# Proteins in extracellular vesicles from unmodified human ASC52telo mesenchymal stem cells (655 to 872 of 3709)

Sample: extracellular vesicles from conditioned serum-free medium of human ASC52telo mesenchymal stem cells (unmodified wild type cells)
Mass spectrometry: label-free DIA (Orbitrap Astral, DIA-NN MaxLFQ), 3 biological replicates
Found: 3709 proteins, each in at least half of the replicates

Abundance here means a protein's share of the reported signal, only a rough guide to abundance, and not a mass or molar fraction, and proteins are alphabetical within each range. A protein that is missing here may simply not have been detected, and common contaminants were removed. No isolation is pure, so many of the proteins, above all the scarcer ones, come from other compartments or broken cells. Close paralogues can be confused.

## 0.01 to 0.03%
gene name	accession	description	known location
ACTR1A	P61163	Alpha-centractin	cytoplasm and cytoskeleton
ADAMTS12	P58397	A disintegrin and metalloproteinase with thrombospondin motifs 12	secreted and extracellular space
AIFM1	O95831	Apoptosis-inducing factor 1, mitochondrial	mitochondrion and cytoplasm
ANP32CP/ANP32A	O43423	Putative uncharacterized protein ANP32CP	
ANXA11	P50995	Annexin A11	cytoplasm and melanosome
AP2M1	Q96CW1	AP-2 complex subunit mu	cell membrane and membrane
API5	Q9BZZ5	Apoptosis inhibitor 5	nucleus and cytoplasm
ARF3/ARF1	P61204	ADP-ribosylation factor 3	Golgi and cytoplasm
ARPC1A	Q92747	Actin-related protein 2/3 complex subunit 1A	cytoplasm and cytoskeleton
ATP6AP2	O75787	Renin receptor	endoplasmic reticulum and lysosome
BST1	Q10588	ADP-ribosyl cyclase/cyclic ADP-ribose hydrolase 2	cell membrane
BTD	P43251	Biotinidase	secreted and extracellular space
C1QBP	Q07021	Complement component 1 Q subcomponent-binding protein, mitochondrial	mitochondrion and nucleus
C4B	P0C0L5	Complement C4-B	secreted and synapse
CAD	P27708	Multifunctional protein CAD	cytoplasm and nucleus
CAND1	Q86VP6	Cullin-associated NEDD8-dissociated protein 1	cytoplasm and nucleus
CAPZA2	P47755	F-actin-capping protein subunit alpha-2	
CBX3	Q13185	Chromobox protein homolog 3	nucleus
CDC42	P60953	Cell division control protein 42 homolog	cell membrane and cytoplasm
CDH13	P55290	Cadherin-13	cell membrane and cytoplasm
CFD	P00746	Complement factor D	secreted
CFL2	Q9Y281	Cofilin-2	nucleus and cytoplasm
CGA	P01215	Glycoprotein hormones alpha chain	secreted
CHD4	Q14839	Chromodomain-helicase-DNA-binding protein 4	nucleus and cytoplasm
CHMP5	Q9NZZ3	Charged multivesicular body protein 5	cytoplasm and cytosol
CLTCL1	P53675	Clathrin heavy chain 2	cytoplasmic vesicle membrane and membrane
COPG1/COPG2	Q9Y678	Coatomer subunit gamma-1	cytoplasm and Golgi
CPA4	Q9UI42	Carboxypeptidase A4	secreted
CS	O75390	Citrate synthase, mitochondrial	mitochondrion
CSRP1	P21291	Cysteine and glycine-rich protein 1	nucleus
CTHRC1	Q96CG8	Collagen triple helix repeat-containing protein 1	secreted and extracellular space
DBI	P07108	Acyl-CoA-binding protein	endoplasmic reticulum and Golgi
DBN1	Q16643	Drebrin	cytoplasm and cell projection
DNAJC8	O75937	DnaJ homolog subfamily C member 8	nucleus
ECM2	O94769	Extracellular matrix protein 2	secreted and extracellular space
EDF1	O60869	Endothelial differentiation-related factor 1	cytoplasm and nucleus
EIF1AY/EIF1AX	O14602	Eukaryotic translation initiation factor 1A, Y-chromosomal	cytoplasm
EIF2S3B/EIF2S3	Q2VIR3	Eukaryotic translation initiation factor 2 subunit 3B	
EIF3J	O75822	Eukaryotic translation initiation factor 3 subunit J	cytoplasm
EIF4A3	P38919	Eukaryotic initiation factor 4A-III	nucleus and cytoplasm
EIF4H	Q15056	Eukaryotic translation initiation factor 4H	cytoplasm and perinuclear region
EPB41/EPB41L1/EPB41L3	P11171	Protein 4.1	cytoplasm and cytoskeleton
ERAP1	Q9NZ08	Endoplasmic reticulum aminopeptidase 1	endoplasmic reticulum
ERP44	Q9BS26	Endoplasmic reticulum resident protein 44	endoplasmic reticulum
ETF1	P62495	Eukaryotic peptide chain release factor subunit 1	cytoplasm
F10	P00742	Coagulation factor X	secreted
FAM20C	Q8IXL6	Extracellular serine/threonine protein kinase FAM20C	Golgi and secreted
FAM3C	Q92520	Protein FAM3C	secreted and cytoplasmic vesicle
FAP	Q12884	Prolyl endopeptidase FAP	cell surface and cell membrane
FDPS	P14324	Farnesyl pyrophosphate synthase	cytoplasm
FKBP2	P26885	Peptidyl-prolyl cis-trans isomerase FKBP2	endoplasmic reticulum
FLOT2	Q14254	Flotillin-2	cell membrane and membrane
G3BP1	Q13283	Ras GTPase-activating protein-binding protein 1	cytoplasm and cytosol
GALNT10	Q86SR1	Polypeptide N-acetylgalactosaminyltransferase 10	Golgi
GAS6	Q14393	Growth arrest-specific protein 6	secreted
GDI1	P31150	Rab GDP dissociation inhibitor alpha	cytoplasm and Golgi
GLO1	Q04760	Lactoylglutathione lyase	
GLUL	P15104	Glutamine synthetase	cytoplasm and cytosol
GNG12	Q9UBI6	Guanine nucleotide-binding protein G(I)/G(S)/G(O) subunit gamma-12	cell membrane
GNPTG	Q9UJJ9	N-acetylglucosamine-1-phosphotransferase subunit gamma	secreted and Golgi
GSS	P48637	Glutathione synthetase	
HABP2	Q14520	Factor VII-activating protease	secreted
HAPLN3	Q96S86	Hyaluronan and proteoglycan link protein 3	secreted and extracellular space
HEBP1	Q9NRV9	Heme-binding protein 1	cytoplasm
HK1	P19367	Hexokinase-1	mitochondrion and cytoplasm
HLA-B	P01889	HLA class I histocompatibility antigen, B alpha chain	cell membrane and endoplasmic reticulum
HNRNPDL	O14979	Heterogeneous nuclear ribonucleoprotein D-like	nucleus and cytoplasm
HYOU1	Q9Y4L1	Hypoxia up-regulated protein 1	endoplasmic reticulum
IDUA	P35475	Alpha-L-iduronidase	lysosome
IPO5	O00410	Importin-5	cytoplasm and nucleus
ITGA3	P26006	Integrin alpha-3	cell membrane and cell projection
ITGA5	P08648	Integrin alpha-5	cell membrane and cell junction
KIF5C/KIF5B/KIF5A	O60282	Kinesin heavy chain isoform 5C	cytoplasm and cytoskeleton
KPNB1	Q14974	Importin subunit beta-1	cytoplasm and nucleus
MAN2A1	Q16706	Alpha-mannosidase 2	Golgi
MANBA	O00462	Beta-mannosidase	lysosome
MEGF6	O75095	Multiple epidermal growth factor-like domains protein 6	secreted
MESD	Q14696	LRP chaperone MESD	endoplasmic reticulum
MFAP5	Q13361	Microfibrillar-associated protein 5	secreted and extracellular space
MORC2	Q9Y6X9	ATPase MORC2	nucleus and cytoplasm
NFKB2	Q00653	Nuclear factor NF-kappa-B p100 subunit	nucleus and cytoplasm
NIBAN2	Q96TA1	Protein Niban 2	cytoplasm and cytosol
NOTCH3	Q9UM47	Neurogenic locus notch homolog protein 3	cell membrane and nucleus
OLFML2A	Q68BL7	Olfactomedin-like protein 2A	secreted
OLFML2B	Q68BL8	Olfactomedin-like protein 2B	secreted
PABPC4	Q13310	Polyadenylate-binding protein 4	cytoplasm
PCBP1	Q15365	Poly(rC)-binding protein 1	nucleus and cytoplasm
PCBP2	Q15366	Poly(rC)-binding protein 2	nucleus and cytoplasm
PCDHGB5	Q9Y5G0	Protocadherin gamma-B5	cell membrane
PCNA	P12004	Proliferating cell nuclear antigen	nucleus
PLBD2	Q8NHP8	Putative phospholipase B-like 2	lysosome
PLPP3	O14495	Phospholipid phosphatase 3	cell membrane and basolateral cell membrane
PLTP	P55058	Phospholipid transfer protein	secreted and nucleus
PODXL	O00592	Podocalyxin	apical cell membrane and cell projection
POLD1	P28340	DNA polymerase delta catalytic subunit	nucleus
PPP1CA	P62136	Serine/threonine-protein phosphatase PP1-alpha catalytic subunit	cytoplasm and nucleus
PRKDC	P78527	DNA-dependent protein kinase catalytic subunit	nucleus and nucleolus
PRMT1	Q99873	Protein arginine N-methyltransferase 1	nucleus and nucleoplasm
PRPF19	Q9UMS4	Pre-mRNA-processing factor 19	nucleus and nucleoplasm
PRSS23	O95084	Serine protease 23	secreted
PSMB10	P40306	Proteasome subunit beta type-10	cytoplasm and nucleus
PSMC2	P35998	26S proteasome regulatory subunit 7	cytoplasm
PSMD11	O00231	26S proteasome non-ATPase regulatory subunit 11	nucleus and cytoplasm
PSMD12	O00232	26S proteasome non-ATPase regulatory subunit 12	
PSMD14	O00487	26S proteasome non-ATPase regulatory subunit 14	
PSMD6	Q15008	26S proteasome non-ATPase regulatory subunit 6	
PSMD7	P51665	26S proteasome non-ATPase regulatory subunit 7	
PSMD8	P48556	26S proteasome non-ATPase regulatory subunit 8	
PTPRS	Q13332	Receptor-type tyrosine-protein phosphatase S	cell membrane and cell projection
RAB3GAP2	Q9H2M9	Rab3 GTPase-activating protein non-catalytic subunit	cytoplasm and endoplasmic reticulum
RBBP7/RBBP4	Q16576	Histone-binding protein RBBP7	nucleus
RBM3	P98179	RNA-binding protein 3	nucleus and cytoplasm
RBMX/RBMXL1	P38159	RNA-binding motif protein, X chromosome	nucleus
RBP3	P10745	Retinol-binding protein 3	secreted and extracellular space
RECK	O95980	Reversion-inducing cysteine-rich protein with Kazal motifs	cell membrane
RECQL	P46063	ATP-dependent DNA helicase Q1	nucleus
ROCK2	O75116	Rho-associated protein kinase 2	cytoplasm and cell membrane
RPL11	P62913	Large ribosomal subunit protein uL5	nucleus and nucleolus
RPL17	P18621	Large ribosomal subunit protein uL22	cytoplasm
RPL27	P61353	Large ribosomal subunit protein eL27	cytoplasm and cytosol
RPS15A	P62244	Small ribosomal subunit protein uS8	cytoplasm and nucleus
RPS19	P39019	Small ribosomal subunit protein eS19	cytoplasm and nucleus
RPS2	P15880	Small ribosomal subunit protein uS5	cytoplasm and nucleus
RPS25	P62851	Small ribosomal subunit protein eS25	cytoplasm
RPS4X/RPS4Y2	P62701	Small ribosomal subunit protein eS4, X isoform	cytoplasm and nucleus
RPS5	P46782	Small ribosomal subunit protein uS7	cytoplasm and nucleus
RTN3	O95197	Reticulon-3	endoplasmic reticulum and Golgi
SCARB2	Q14108	Lysosome membrane protein 2	lysosome
SEC24C	P53992	Protein transport protein Sec24C	cytoplasmic vesicle and copii-coated vesicle membrane
SEC24D	O94855	Protein transport protein Sec24D	cytoplasmic vesicle and copii-coated vesicle membrane
SEC31A	O94979	Protein transport protein Sec31A	cytoplasm and cytoplasmic vesicle
SEPTIN9	Q9UHD8	Septin-9	cytoplasm and cytoskeleton
SERPINB6/SERPINB8	P35237	Serpin B6	cytoplasm
SF3A1	Q15459	Splicing factor 3A subunit 1	nucleus
SF3B3	Q15393	Splicing factor 3B subunit 3	nucleus
SF3B4	Q15427	Splicing factor 3B subunit 4	nucleus
SFRP1	Q8N474	Secreted frizzled-related protein 1	secreted
SLC3A2	P08195	Amino acid transporter heavy chain SLC3A2	apical cell membrane and cell membrane
SLC44A2	Q8IWA5	Choline transporter-like protein 2	cell membrane and mitochondrion
SLIT2	O94813	Slit homolog 2 protein	secreted
SNRNP40	Q96DI7	U5 small nuclear ribonucleoprotein 40 kDa protein	nucleus
SRP9	P49458	Signal recognition particle 9 kDa protein	cytoplasm
SRSF1	Q07955	Serine/arginine-rich splicing factor 1	cytoplasm and nucleus
ST13/ST13P5	P50502	Hsc70-interacting protein	cytoplasm
STIP1	P31948	Stress-induced-phosphoprotein 1	cytoplasm and nucleus
STOM	P27105	Stomatin	cell membrane and cytoplasm
TAF1L/TAF1	Q8IZX4	Transcription initiation factor TFIID subunit 1-like	nucleus
TENM2	Q9NT68	Teneurin-2	cell membrane and presynaptic cell membrane
TFRC	P02786	Transferrin receptor protein 1	cell membrane and melanosome
TLL2	Q9Y6L7	Tolloid-like protein 2	secreted
TMA7/TMA7B	Q9Y2S6	Translation machinery-associated protein 7	
TP53I3	Q53FA7	Quinone oxidoreductase PIG3	
TPP1	O14773	Tripeptidyl-peptidase 1	lysosome and melanosome
TWSG1	Q9GZX9	Twisted gastrulation protein homolog 1	secreted
UACA	Q9BZF9	Uveal autoantigen with coiled-coil domains and ankyrin repeats	nucleus and cytoplasm
UBA1	P22314	Ubiquitin-like modifier-activating enzyme 1	cytoplasm and mitochondrion
UBE2D2/UBE2D3	P62837	Ubiquitin-conjugating enzyme E2 D2	
UGDH	O60701	UDP-glucose 6-dehydrogenase	
VAT1	Q99536	Synaptic vesicle membrane protein VAT-1 homolog	cytoplasm and mitochondrion
VEGFA	P15692	Vascular endothelial growth factor A, long form	cytoplasm and nucleus
VPS29	Q9UBQ0	Vacuolar protein sorting-associated protein 29	cytoplasm and membrane
VPS35	Q96QK1	Vacuolar protein sorting-associated protein 35	cytoplasm and membrane
WDFY1	Q8IWB7	WD repeat and FYVE domain-containing protein 1	early endosome
WDR48	Q8TAF3	WD repeat-containing protein 48	nucleus and cytoplasm
XRCC5	P13010	X-ray repair cross-complementing protein 5	nucleus and nucleolus
ZYX	Q15942	Zyxin	cytoplasm and cytoskeleton

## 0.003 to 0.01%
symbol	protein id	protein	known location
ACOT7	O00154	Cytosolic acyl coenzyme A thioester hydrolase	cytoplasm and cytosol
ADAMTS7	Q9UKP4	A disintegrin and metalloproteinase with thrombospondin motifs 7	secreted and extracellular space
ADH5	P11766	Alcohol dehydrogenase class-3	cytoplasm
AKR1B1	P15121	Aldo-keto reductase family 1 member B1	cytoplasm
ANP32B	Q92688	Acidic leucine-rich nuclear phosphoprotein 32 family member B	nucleus and cytoplasm
BPNT1	O95861	3'(2'),5'-bisphosphate nucleotidase 1	
CD47	Q08722	Leukocyte surface antigen CD47	cell membrane
CD99L2	Q8TCZ2	CD99 antigen-like protein 2	cell membrane and cell junction
CDC42BPA	Q5VT25	Serine/threonine-protein kinase MRCK alpha	cytoplasm and cell projection
CNN3	Q15417	Calponin-3	
COL4A5	P29400	Collagen alpha-5(IV) chain	secreted and extracellular space
COLGALT1	Q8NBJ5	Procollagen galactosyltransferase 1	endoplasmic reticulum
CSTB	P04080	Cystatin-B	cytoplasm and nucleus
CTBS	Q01459	Di-N-acetylchitobiase	lysosome
CTNNB1	P35222	Catenin beta-1	cytoplasm and nucleus
CYB5R3	P00387	NADH-cytochrome b5 reductase 3	endoplasmic reticulum and mitochondrion
DARS1	P14868	Aspartate--tRNA ligase, cytoplasmic	cytoplasm and cytosol
DYNC1I2	Q13409	Cytoplasmic dynein 1 intermediate chain 2	cytoplasm and cytoskeleton
FH	P07954	Fumarate hydratase, mitochondrial	mitochondrion and cytoplasm
FLOT1	O75955	Flotillin-1	cell membrane and endosome
GLG1	Q92896	Golgi apparatus protein 1	Golgi and cytoplasm
GYG1	P46976	Glycogenin-1	cytoplasm and nucleus
HIP1	O00291	Huntingtin-interacting protein 1	cytoplasm and nucleus
IMPDH2	P12268	Inosine-5'-monophosphate dehydrogenase 2	cytoplasm and nucleus
KDELR1/KDELR2	P24390	ER lumen protein-retaining receptor 1	Golgi and cytoplasmic vesicle
LIPA	P38571	Lysosomal acid lipase/cholesteryl ester hydrolase	lysosome
LOXL4	Q96JB6	Lysyl oxidase homolog 4	secreted and extracellular space
LRRC59	Q96AG4	Leucine-rich repeat-containing protein 59	microsome membrane and endoplasmic reticulum
LTA4H	P09960	Leukotriene A-4 hydrolase	cytoplasm
MRGPRF	Q96AM1	Mas-related G-protein coupled receptor member F	cell membrane
NECTIN2	Q92692	Nectin-2	cell membrane
NNMT	P40261	Nicotinamide N-methyltransferase	cytoplasm
PSMC4	P43686	26S proteasome regulatory subunit 6B	cytoplasm and nucleus
PSMC6	P62333	26S proteasome regulatory subunit 10B	cytoplasm and nucleus
PTPRG	P23470	Receptor-type tyrosine-protein phosphatase gamma	membrane
RPL22	P35268	Large ribosomal subunit protein eL22	cytoplasm
RPL26/RPL26L1	P61254	Large ribosomal subunit protein uL24	cytoplasm
RPL27A	P46776	Large ribosomal subunit protein uL15	cytoplasm
RPL3	P39023	Large ribosomal subunit protein uL3	nucleus and nucleolus
RPL7	P18124	Large ribosomal subunit protein uL30	cytoplasm
RPS14	P62263	Small ribosomal subunit protein uS11	cytoplasm and nucleus
RPS26P11/RPS26	Q5JNZ5	Putative ribosomal protein eS26-like	
SEC24A	O95486	Protein transport protein Sec24A	cytoplasmic vesicle and copii-coated vesicle membrane
SF3A2	Q15428	Splicing factor 3A subunit 2	nucleus
SH3GL2/SH3GL1	Q99962	Endophilin-A1	cytoplasm and membrane
SOD2	P04179	Superoxide dismutase [Mn], mitochondrial	mitochondrion
SPON2	Q9BUD6	Spondin-2	secreted and extracellular space
TMEM30B/TMEM30A	Q3MIR4	Cell cycle control protein 50B	cell membrane
UBE2N	P61088	Ubiquitin-conjugating enzyme E2 N	nucleus and cytoplasm
VLDLR	P98155	Very low-density lipoprotein receptor	cell membrane and membrane
VPS18	Q9P253	Vacuolar protein sorting-associated protein 18 homolog	late endosome membrane and lysosome
WDR82	Q6UXN9	WD repeat-containing protein 82	nucleus and chromosome